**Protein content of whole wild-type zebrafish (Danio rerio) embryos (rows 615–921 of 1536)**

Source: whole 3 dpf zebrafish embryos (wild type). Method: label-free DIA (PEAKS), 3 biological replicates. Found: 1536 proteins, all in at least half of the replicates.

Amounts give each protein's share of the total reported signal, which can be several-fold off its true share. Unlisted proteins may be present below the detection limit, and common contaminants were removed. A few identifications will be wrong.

| gene | protein | share (%) |
| --- | --- | --- |
| c3a.1 | Complement C3a.1 precursor | 0.024 |
| hnrnpa0b | Heterogeneous nuclear ribonucleoprotein A0 | 0.024 |
| tardbpb | TAR DNA-binding protein 43 | 0.024 |
| myom1b | Myomesin-1 | 0.024 |
| sptb | Spectrin beta chain | 0.024 |
| mat2aa | S-adenosylmethionine synthase | 0.024 |
| pccb | Propionyl-CoA carboxylase beta chain, mitochondrial | 0.024 |
| eftud2 | 116 kDa U5 small nuclear ribonucleoprotein component | 0.024 |
| mthfd1l | Monofunctional C1-tetrahydrofolate synthase, mitochondrial | 0.024 |
| mat2ab | S-adenosylmethionine synthase | 0.024 |
| rps23 | Small ribosomal subunit protein uS12 | 0.024 |
| capzb | F-actin-capping protein subunit beta | 0.024 |
| ilf3b | Interleukin enhancer-binding factor 3 homolog isoform X3 | 0.024 |
| apoa4b.2 | Apolipoprotein A-IV b, tandem duplicate 2 | 0.024 |
| rpl34 | Large ribosomal subunit protein eL34 | 0.024 |
| lman2 | Lectin, mannose-binding 2 | 0.024 |
| glg1a | Golgi apparatus protein 1 | 0.024 |
| rbm4.1 | RNA binding motif protein 4.1 | 0.024 |
| akap8l | A kinase (PRKA) anchor protein 8-like | 0.024 |
| LOC137488451 | Collagen alpha-1(XIV) chain-like | 0.024 |
| lasp1 | LIM and SH3 domain protein 1 | 0.024 |
| ddx3xa | RNA helicase | 0.024 |
| pdcd6ip | Programmed cell death 6-interacting protein | 0.024 |
| tnnt3b | Troponin T type 3b (Skeletal, fast) isoform X4 | 0.024 |
| pdlim1 | PDZ and LIM domain 1 (Elfin) | 0.024 |
| ganaba | Neutral alpha-glucosidase AB | 0.023 |
| psmd1 | 26S proteasome non-ATPase regulatory subunit 1 | 0.023 |
| fabp10a | Fabp10 protein | 0.023 |
| capn1b | Calpain-1 catalytic subunit | 0.023 |
| eprs1 | Bifunctional glutamate/proline--tRNA ligase | 0.023 |
| atp5f1c | ATP synthase subunit gamma | 0.023 |
| nop56 | Nucleolar protein 56 | 0.023 |
| eef1da | Eukaryotic translation elongation factor 1 delta a (Guanine nucleotide exchange protein) isoform X6 | 0.023 |
| atp2b3a | Calcium-transporting ATPase | 0.023 |
| capgb | Macrophage-capping protein | 0.023 |
| spcs3 | Signal peptidase complex subunit 3 | 0.023 |
| psat1 | Phosphoserine aminotransferase | 0.023 |
| atp1a1a.4 | Sodium/potassium-transporting ATPase subunit alpha | 0.023 |
| stoml3a | Stomatin (EPB72)-like 3a | 0.023 |
| mapre1b | Microtubule-associated protein RP/EB family member 1 | 0.023 |
| etf1a | Eukaryotic peptide chain release factor subunit 1 | 0.023 |
| ubap2b | Ubiquitin-associated protein 2b isoform X1 | 0.023 |
| sec61a1b | SEC61 translocon subunit alpha 1,-like | 0.023 |
| calr | Calreticulin | 0.023 |
| klhl31 | Kelch-like 31 (Drosophila) | 0.023 |
| apoa4b.3 | Apolipoprotein A-IV b, tandem duplicate 2 | 0.023 |
| aldoaa | Fructose-bisphosphate aldolase | 0.023 |
| calua | Calumenin-A | 0.023 |
| hexb | Beta-hexosaminidase | 0.023 |
| zgc:158580 | Uncharacterized protein LOC641325 precursor | 0.023 |
| fxr2 | Fragile X mental retardation syndrome-related protein 2 | 0.023 |
| capza1a | F-actin-capping protein subunit alpha | 0.023 |
| uchl1 | Ubiquitin carboxyl-terminal hydrolase | 0.023 |
| anxa5b | Annexin | 0.023 |
| ssrp1b | FACT complex subunit SSRP1 | 0.022 |
| prmt1 | type I protein arginine methyltransferase | 0.022 |
| pdia7 | Protein disulfide-isomerase | 0.022 |
| supt16h | FACT complex subunit | 0.022 |
| septin10 | Septin | 0.022 |
| cltcb | Clathrin heavy chain | 0.022 |
| tyrp1a | 5,6-dihydroxyindole-2-carboxylic acid oxidase | 0.022 |
| col11a1a | Collagen, type XI, alpha 1a isoform X4 | 0.022 |
| hmgb1b | High mobility group box 1b | 0.022 |
| si:ch211-125e6.13 | Si:ch211-125e6.12 protein | 0.022 |
| cavin4b | Caveolae-associated protein 4b | 0.022 |
| myh11b | Myosin-11 isoform X1 | 0.022 |
| vaspb | Vasodilator-stimulated phosphoprotein | 0.022 |
| prdx3 | Thioredoxin-dependent peroxide reductase, mitochondrial | 0.022 |
| psmc1b | 26S proteasome regulatory subunit 4 | 0.022 |
| aldh7a1 | Alpha-aminoadipic semialdehyde dehydrogenase | 0.022 |
| lmna | Lamin A | 0.022 |
| rrbp1a | Ribosome-binding protein 1a isoform X2 | 0.022 |
| pleca | Plectin | 0.022 |
| ckmt2b | Creatine kinase S-type, mitochondrial | 0.021 |
| dao.1 | D-amino-acid oxidase | 0.021 |
| si:ch211-266g18.10 | Titin isoform X2 | 0.021 |
| c3a.2 | Complement C3 | 0.021 |
| rbp4 | Plasma retinol-binding protein II | 0.021 |
| hnrnpa0l | Heterogeneous nuclear ribonucleoprotein A0,-like | 0.021 |
| ndufv1 | NADH dehydrogenase [ubiquinone] flavoprotein 1, mitochondrial | 0.021 |
| ndufa10 | NADH dehydrogenase [ubiquinone] 1 alpha subcomplex subunit 10, mitochondrial | 0.021 |
| qars1 | Glutamine--tRNA ligase | 0.021 |
| canx | Calnexin | 0.021 |
| bcap31 | Endoplasmic reticulum transmembrane protein | 0.021 |
| huwe1 | E3 ubiquitin-protein ligase HUWE1 | 0.021 |
| umps | Uridine 5'-monophosphate synthase | 0.021 |
| cops7a | COP9 constitutive photomorphogenic homolog subunit 7A | 0.021 |
| nots | Nothepsin | 0.021 |
| hyou1 | Hypoxia up-regulated protein 1 | 0.021 |
| tpd52 | Tumor protein D52 | 0.021 |
| si:ch211-251b21.1 | Glutamate receptor | 0.021 |
| sdha | Succinate dehydrogenase [ubiquinone] flavoprotein subunit, mitochondrial | 0.021 |
| pycard | Apoptosis-associated speck-like protein containing a CARD | 0.021 |
| cyc1 | Cytochrome c1, heme protein, mitochondrial | 0.021 |
| eif3eb | Eukaryotic translation initiation factor 3 subunit E | 0.021 |
| cox5aa | Cytochrome c oxidase subunit 5A, mitochondrial | 0.021 |
| pds5b | PDS5 cohesin-associated factor B | 0.021 |
| dmgdh | Dimethylglycine dehydrogenase, mitochondrial | 0.021 |
| mif | Macrophage migration inhibitory factor | 0.021 |
| acp1 | Low molecular weight phosphotyrosine protein phosphatase | 0.021 |
| si:ch211-137a8.4 | Enolase-phosphatase E1 | 0.021 |
| nova2 | NOVA alternative-splicing regulator 2 | 0.021 |
| anxa11a | Annexin | 0.021 |
| ddx3xb | RNA helicase | 0.021 |
| pcxb | Pyruvate carboxylase | 0.021 |
| pgd | 6-phosphogluconate dehydrogenase, decarboxylating | 0.021 |
| col6a1 | Collagen, type VI, alpha 1 | 0.021 |
| akr1a1b | alcohol dehydrogenase (NADP(+)) | 0.021 |
| rpn1 | Dolichyl-diphosphooligosaccharide--protein glycosyltransferase subunit 1 | 0.021 |
| rpl35a | Large ribosomal subunit protein eL33 | 0.021 |
| arcn1b | Coatomer subunit delta | 0.02 |
| gmppb | mannose-1-phosphate guanylyltransferase | 0.02 |
| fi16e01 | Uncharacterized protein LOC327541 | 0.02 |
| sec24c | Protein transport protein Sec24C isoform X4 | 0.02 |
| hapln1a | Hyaluronan and proteoglycan link protein 1a | 0.02 |
| eno1a | phosphopyruvate hydratase | 0.02 |
| rab5c | small monomeric GTPase | 0.02 |
| rida | 2-iminobutanoate/2-iminopropanoate deaminase | 0.02 |
| atp5f1e | ATP synthase F1 subunit epsilon | 0.02 |
| psmd3 | 26S proteasome non-ATPase regulatory subunit 3 | 0.02 |
| nansa | N-acetylneuraminate-9-phosphate synthase | 0.02 |
| myl12.1 | Myosin, light chain 12, genome duplicate 1 | 0.02 |
| vimr1 | Vimentin | 0.02 |
| cfl2 | Cofilin 2 (Muscle) | 0.02 |
| serbp1b | SERPINE1 mRNA-binding protein 1 isoform X1 | 0.02 |
| shmt2 | glycine hydroxymethyltransferase | 0.02 |
| tpm4a | Tropomyosin alpha-1 chain | 0.02 |
| cavin2a | Caveolae-associated protein 2a | 0.02 |
| c3a.3 | Complement C3a, tandem duplicate 3 | 0.02 |
| atp2a1l | Calcium-transporting ATPase | 0.02 |
| ppifb | Peptidyl-prolyl cis-trans isomerase | 0.019 |
| rplp2 | Large ribosomal subunit protein P2 | 0.019 |
| si:zfos-2326c3.2 | non-specific serine/threonine protein kinase | 0.019 |
| top1a | DNA topoisomerase I | 0.019 |
| nap1l1 | Nap1l1 protein | 0.019 |
| tmod4 | Sk-tropomodulin | 0.019 |
| si:zfos-1505d6.3 | Zona pellucida sperm-binding protein 4 | 0.019 |
| ppp1cc | Serine/threonine-protein phosphatase | 0.019 |
| xab2 | Pre-mRNA-splicing factor SYF1 | 0.019 |
| sptbn1 | Spectrin beta chain | 0.019 |
| pfas | Phosphoribosylformylglycinamidine synthase | 0.019 |
| mcm7 | DNA replication licensing factor MCM7 | 0.019 |
| g3bp1 | Ras GTPase-activating protein-binding protein 1 isoform X1 | 0.019 |
| anxa1a | Annexin | 0.019 |
| atp6v1ba | Vacuolar proton pump subunit B | 0.019 |
| mta2 | Metastasis associated 1 family, member 2 | 0.019 |
| gsnb | Gelsolin | 0.019 |
| smarca4a | Brahma protein-like protein 1 | 0.019 |
| psmc3 | 26S proteasome regulatory subunit 6A isoform X1 | 0.019 |
| csnk2b | Casein kinase II subunit beta | 0.019 |
| hnrnpa0a | Zgc:77366 | 0.019 |
| anxa2a | Annexin | 0.019 |
| gmfb | Glia maturation factor | 0.019 |
| zgc:92380 | Uncharacterized protein LOC445086 | 0.019 |
| pvalb8 | Parvalbumin | 0.019 |
| jpt1b | HN1 protein | 0.019 |
| adsl | Adenylosuccinate lyase | 0.019 |
| fbn2b | Fibrillin 2b | 0.019 |
| ap2b1 | AP complex subunit beta | 0.019 |
| decr1 | 2,4-dienoyl-CoA reductase [(3E)-enoyl-CoA-producing], mitochondrial | 0.019 |
| ctbp1l | C-terminal binding protein 1 | 0.019 |
| snap91 | Clathrin coat assembly protein AP180 | 0.019 |
| psmd8 | 26S proteasome non-ATPase regulatory subunit 8 | 0.019 |
| dctn2 | Dynactin subunit 2 isoform X1 | 0.019 |
| mb | Myoglobin | 0.019 |
| alyref | THO complex subunit 4 | 0.019 |
| sri | Sorcin | 0.019 |
| hspg2 | Basement membrane-specific heparan sulfate proteoglycan core protein isoform X2 | 0.019 |
| gm2a | GM2 ganglioside activator | 0.019 |
| nid1a | Nidogen 1a | 0.019 |
| hsp70.2 | Heat shock cognate 71 kDa protein | 0.019 |
| snu13b | NHP2-like protein 1 | 0.019 |
| ncam1a | NCAM | 0.019 |
| atp1b2a | Sodium/potassium-transporting ATPase subunit beta | 0.019 |
| smarcb1b | SWI/SNF-related matrix-associated actin-dependent regulator of chromatin subfamily B member 1 | 0.018 |
| tuba5 | Tubulin alpha chain | 0.018 |
| prep | Prolyl endopeptidase | 0.018 |
| rimbp2a | RIMS-binding protein 2 | 0.018 |
| ppm1g | Protein phosphatase 1G | 0.018 |
| casq1a | Calsequestrin | 0.018 |
| coro1cb | Coronin | 0.018 |
| ctnnb2 | Beta-catenin 2 | 0.018 |
| si:ch211-154a22.8 | L-rhamnose-binding lectin ELEL-1-like | 0.018 |
| tfg | Protein TFG | 0.018 |
| fubp3 | Far upstream element-binding protein 3 | 0.018 |
| aqp3a | Aquaporin-3 | 0.018 |
| si:dkey-222n6.2 | Keratin, type II cytoskeletal 8 | 0.018 |
| LOC100537277 | Collagen alpha-1(IX) chain | 0.018 |
| padi2 | Protein-arginine deiminase | 0.018 |
| gspt1l | G1 to S phase transition 1 | 0.018 |
| add1 | Alpha-adducin | 0.018 |
| flnca | Filamin C, gamma a (actin-binding protein 280) | 0.018 |
| lamb4 | Laminin subunit beta-4 isoform X1 | 0.018 |
| auh | AU RNA-binding protein/enoyl-CoA hydratase | 0.018 |
| btf3 | Transcription factor BTF3 | 0.018 |
| man2b1 | Alpha-mannosidase | 0.018 |
| LOC100538221 | Collagen alpha-1(IX) chain | 0.018 |
| lama5 | Laminin subunit alpha-5 | 0.018 |
| serpinh1b | Serpin H1 | 0.018 |
| rbb4l | Histone-binding protein RBBP7 isoform X1 | 0.018 |
| mgarpa | Uncharacterized protein isoform X2 | 0.018 |
| txnrd3 | thioredoxin-disulfide reductase | 0.018 |
| fetub | Fetuin B | 0.018 |
| col5a3b | Collagen, type V, alpha 3b isoform X1 | 0.018 |
| eif4g1b | eukaryotic translation initiation factor 4 gamma 1-like | 0.018 |
| col11a1b | Collagen type XI alpha-1b | 0.018 |
| atp1a3a | Sodium/potassium-transporting ATPase subunit alpha | 0.018 |
| pdap1a | Pdgfa-associated protein 1a | 0.018 |
| hspa1b | Heat shock cognate 71 kDa protein | 0.018 |
| gpa33a | Sc:d0144 protein | 0.018 |
| atp1a2a | Sodium/potassium-transporting ATPase subunit alpha | 0.018 |
| glrx3 | Glrx3 protein | 0.018 |
| hadhaa | Trifunctional enzyme subunit alpha, mitochondrial | 0.018 |
| LOC100535713 | Transcription activator BRG1 | 0.017 |
| ddx1 | ATP-dependent RNA helicase | 0.017 |
| npc2.2 | NPC intracellular cholesterol transporter 2 | 0.017 |
| hadh | Hydroxyacyl-coenzyme A dehydrogenase, mitochondrial | 0.017 |
| sfxn3 | Sidoreflexin | 0.017 |
| skp1 | S-phase kinase-associated protein 1 | 0.017 |
| atp6v1h | V-type proton ATPase subunit H | 0.017 |
| LOC137489165 | NIDO domain-containing protein | 0.017 |
| ck2a1 | non-specific serine/threonine protein kinase | 0.017 |
| inab | Internexin neuronal intermediate filament protein, alpha b | 0.017 |
| phpt1 | 14 kDa phosphohistidine phosphatase | 0.017 |
| suclg2 | Succinate--CoA ligase | 0.017 |
| ptgr1.1 | Prostaglandin reductase 1 | 0.017 |
| ndrg1a | N-myc downstream-regulated 1a | 0.017 |
| atp1a1b | Sodium/potassium-transporting ATPase subunit alpha | 0.017 |
| cstf3 | Cleavage stimulation factor subunit 3 | 0.017 |
| ctsz | Cathepsin Z | 0.017 |
| capza1b | F-actin-capping protein subunit alpha | 0.017 |
| ap2a1 | AP-2 complex subunit alpha | 0.017 |
| atp5pb | ATP synthase subunit b | 0.017 |
| cndp2 | Cytosolic non-specific dipeptidase | 0.017 |
| gpia | Glucose-6-phosphate isomerase | 0.017 |
| prpf19 | Pre-mRNA-processing factor 19 | 0.017 |
| tia1 | Cytotoxic granule associated RNA binding protein TIA1 | 0.017 |
| bub3 | Mitotic checkpoint protein BUB3 | 0.017 |
| cat | Catalase | 0.017 |
| pygma | Alpha-1,4 glucan phosphorylase | 0.017 |
| usp5 | Ubiquitin carboxyl-terminal hydrolase | 0.017 |
| ddx39ab | RNA helicase | 0.017 |
| zgc:173742 | DNA topoisomerase I | 0.017 |
| eif2s1a | Eukaryotic translation initiation factor 2 subunit 1 | 0.017 |
| capn2a | calpain-2 | 0.017 |
| eif4g1a | Eukaryotic translation initiation factor 4 gamma 1a isoform X2 | 0.017 |
| pdha1a | Pyruvate dehydrogenase E1 component subunit alpha | 0.017 |
| LOC101884494 | Myosin-9 | 0.017 |
| eno2 | phosphopyruvate hydratase | 0.017 |
| cndp1 | Uncharacterized protein LOC619255 precursor | 0.017 |
| pfkma | ATP-dependent 6-phosphofructokinase | 0.017 |
| lars1b | Leucine--tRNA ligase, cytoplasmic | 0.017 |
| syn1 | Synapsin-1 | 0.017 |
| ndufa2 | NADH dehydrogenase [ubiquinone] 1 alpha subcomplex subunit 2 | 0.017 |
| zgc:66156 | Myosin heavy chain, fast skeletal muscle | 0.017 |
| adh8a | Alcohol dehydrogenase 8a | 0.017 |
| actr1b | Actin related protein 1, centractin | 0.017 |
| si:dkey-222f2.1 | Keratin, type II cytoskeletal 8 isoform X1 | 0.017 |
| atp1a1a.3 | Sodium/potassium-transporting ATPase subunit alpha | 0.017 |
| ranbp2 | E3 SUMO-protein ligase RanBP2 | 0.017 |
| and1 | Actinodin1 | 0.016 |
| atp2b4 | P-type Ca(2+) transporter | 0.016 |
| ndufa5 | NADH dehydrogenase [ubiquinone] 1 alpha subcomplex subunit 5 | 0.016 |
| septin2 | Septin-2 isoform X1 | 0.016 |
| fn1b | Fibronectin | 0.016 |
| nop58 | Nucleolar protein 58 | 0.016 |
| ogt.1 | UDP-N-acetylglucosamine--peptide N-acetylglucosaminyltransferase 110 kDa subunit | 0.016 |
| aimp1a | Aminoacyl tRNA synthase complex-interacting multifunctional protein 1a | 0.016 |
| jupb | Junction plakoglobin | 0.016 |
| capn9 | Calpain-9 | 0.016 |
| rtn1a | Reticulon | 0.016 |
| st13 | Hsc70-interacting protein | 0.016 |
| pygmb | Alpha-1,4 glucan phosphorylase | 0.016 |
| tnca | Tenascin isoform X1 | 0.016 |
| flncb | Filamin-C isoform X8 | 0.016 |
| hnrnpc | Heterogeneous nuclear ribonucleoproteins C1/C2 isoform X1 | 0.016 |
| rab7b | RAB7b, member RAS oncogene family | 0.016 |
| ktn1 | Kinectin 1 | 0.016 |
| rs1a | Retinoschisin 1a | 0.016 |
| si:ch1073-205c8.4 | NEDD8-conjugating enzyme UBC12 | 0.016 |
| npepl1 | Aminopeptidase-like 1 | 0.016 |
| jpt2 | Jupiter microtubule associated homolog 2 | 0.016 |
| gpd1l | Glycerol-3-phosphate dehydrogenase | 0.016 |
| pabpc1b | Polyadenylate-binding protein | 0.016 |
| smc3 | Structural maintenance of chromosomes protein | 0.016 |
| ddx6 | RNA helicase | 0.016 |
| anxa11b | Annexin | 0.016 |
| dpysl2b | Dihydropyrimidinase-related protein 2 | 0.016 |
| ryr1a | Ryanodine receptor 1 isoform X1 | 0.016 |
| actr3 | Actin-related protein 3 | 0.016 |
| dbn1 | Drebrin | 0.016 |
| c9 | Complement component C9 | 0.016 |
| akap12b | A kinase (PRKA) anchor protein 12b | 0.016 |
| pdia6 | Protein disulfide-isomerase A6 | 0.016 |
| LOC137487926 | Clathrin coat assembly protein AP180 | 0.016 |
| ogdha | 2-oxoglutarate dehydrogenase complex component E1 | 0.016 |
| hcfc1b | Host cell factor 1 | 0.016 |
| cad | Multifunctional protein CAD | 0.016 |
| hnrnpua | Heterogeneous nuclear ribonucleoprotein U isoform X1 | 0.016 |
| ddost | Dolichyl-diphosphooligosaccharide--protein glycosyltransferase 48 kDa subunit | 0.016 |
| slc25a6 | ADP/ATP translocase | 0.016 |
| ruvbl1 | RuvB-like helicase | 0.015 |
| ctsla | Cathepsin La isoform X1 | 0.015 |
| lrpprc | Leucine-rich PPR motif-containing protein, mitochondrial | 0.015 |
| ndufb3 | NADH dehydrogenase [ubiquinone] 1 beta subcomplex subunit 3 | 0.015 |
| hnrnpa1a | Zgc:66127 | 0.015 |
| plp2b | Proteolipid protein 2 | 0.015 |